ORC6 (Origin recognition complex subunit 6) in Saccharomyces cerevisiae

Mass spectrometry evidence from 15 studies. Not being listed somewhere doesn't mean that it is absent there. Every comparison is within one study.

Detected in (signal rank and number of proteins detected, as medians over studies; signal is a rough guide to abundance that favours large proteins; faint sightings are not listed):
cultured cells  no. 2600 of 4300 (8 studies, middle half 2100 to 2800)

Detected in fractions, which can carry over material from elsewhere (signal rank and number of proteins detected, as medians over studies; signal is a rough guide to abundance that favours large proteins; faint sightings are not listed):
cultured cells, chromatin  no. 940 of 4600 (1 study)

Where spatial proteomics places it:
nucleus  yeast cells

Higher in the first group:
Saccharomyces cerevisiae cells; 2 h recovery vs YPE growth, wild type: 1.8× (n=3)

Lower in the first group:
chromatin fraction of alpha-factor G1-arrested Saccharomyces cerevisiae cells; Zeocin vs untreated, in wild-type cells: 1.6× (n=3)
mitochondria isolated from Saccharomyces cerevisiae YPH499 cells; 37 °C vs 23 °C in wild type: 1.6× (n=4)

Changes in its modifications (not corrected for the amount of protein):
S106 phosphorylation (P38826): Saccharomyces cerevisiae BY4741 cells; starvation vs exponential growth: quantified only in Exponential (n=2)
S116 phosphorylation (P38826): Saccharomyces cerevisiae wild-type cells grown in synthetic dextrose complete medium; nitrogen starvation vs exponential growth, wild type: 1.8× lower (n=6)
S172 phosphorylation (P38826): Saccharomyces cerevisiae BY4741 cells; starvation vs exponential growth: quantified only in Exponential (n=2)
S254 phosphorylation (P38826): Saccharomyces cerevisiae wild-type cells grown in synthetic dextrose complete medium; nitrogen starvation vs exponential growth, wild type: 1.7× lower (n=6)
T146 phosphorylation (P38826): Saccharomyces cerevisiae cells grown in SD medium; 8 days of starvation vs exponential growth, both untreated: 11× lower (n=3)